Nfatc4 (Nuclear factor of activated T-cells, cytoplasmic 4) in Rattus norvegicus

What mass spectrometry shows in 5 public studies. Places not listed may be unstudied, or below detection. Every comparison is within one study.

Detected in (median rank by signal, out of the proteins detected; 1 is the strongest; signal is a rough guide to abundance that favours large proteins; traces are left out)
• bone marrow mesenchymal stromal cells	no. 5100 of 7300 (1 study)

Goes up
• membrane-enriched fraction of rat L6 myoblast cell line differentiated into myotubes; 7-day myotubes vs undifferentiated myoblasts: 1.5x (n=3)

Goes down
• angiotumoroids of primary rat breast tumor cells co-cultured with adipose-derived microvascular fragments in low-attachment culture vs spheroids of primary rat breast tumor cells grown in low-attachment culture; angiotumoroid (tumor cells plus microvascular fragments) vs tumor cell spheroid: 3.8x (n=4)
• angiotumoroids of primary rat breast tumor cells co-cultured with adipose-derived microvascular fragments in low-attachment culture vs spheroids of rat adipose-derived microvascular fragments grown in low-attachment culture; angiotumoroid (tumor cells plus microvascular fragments) vs microvascular fragment spheroid: 3.9x (n=4)

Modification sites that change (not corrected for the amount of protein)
• S213 phosphorylation (D3Z9H7): differentiated rat L6 myotubes; DNP vs untreated: 1.8x higher (n=4)
• S213 phosphorylation (D3Z9H7): differentiated rat L6 myotubes; aripiprazole vs untreated: 2.4x higher (n=4)
• S213 phosphorylation (D3Z9H7): differentiated rat L6 myotubes; thapsigargin vs untreated: 2.2x lower (n=4)
• S217 phosphorylation (D3Z9H7): differentiated rat L6 myotubes; DNP vs untreated: 1.8x higher (n=4)
• S217 phosphorylation (D3Z9H7): differentiated rat L6 myotubes; aripiprazole vs untreated: 2.4x higher (n=4)
• S217 phosphorylation (D3Z9H7): differentiated rat L6 myotubes; thapsigargin vs untreated: 2.2x lower (n=4)
• S272 phosphorylation (D3Z9H7): kidney of Wistar rats; cyclosporine A (3 days) vs saline vehicle: 1.8x lower (n=4)
• S272 phosphorylation (D3Z9H7): kidney of Wistar rats; cyclosporine A (3 weeks) vs saline vehicle: 1.4x lower (n=4)